Selenomethionine

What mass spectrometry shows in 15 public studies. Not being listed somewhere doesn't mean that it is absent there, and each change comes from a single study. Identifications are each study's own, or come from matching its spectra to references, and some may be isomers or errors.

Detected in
* eggs (Aedes albopictus)	1 study
* pancreas (Homo sapiens)	1 study
* blood plasma (Homo sapiens)	1 study
* saliva (Homo sapiens)	1 study
* blood serum (Homo sapiens)	1 study
* induced neurons (Homo sapiens)	1 study
* glioblastoma neurospheres (Mus musculus)	1 study
* placenta (Mus musculus)	1 study
* cecal contents (Mus musculus with Citrobacter portucalensis)	1 study
* blood serum (Mus musculus with Anaerostipes sp.)	1 study
* blood serum (Mus musculus with Citrobacter portucalensis)	1 study
* bone marrow-derived macrophages (Mus musculus)	1 study
* liver (Rattus norvegicus)	1 study
* amniotic fluid (Rattus norvegicus)	1 study
* blood plasma (Tamiasciurus hudsonicus)	1 study
* whole tadpole (Xenopus tropicalis)	1 study
* feces (microbial community with Mus musculus)	1 study

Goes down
* whole stage 41 Xenopus tropicalis tadpoles; human IMPDH2 S160del overexpression vs uninjected: 3.3× (n=5)
* whole stage 41 Xenopus tropicalis tadpoles; human IMPDH2 S160del vs wild-type human IMPDH2 overexpression: 2.5× (n=5)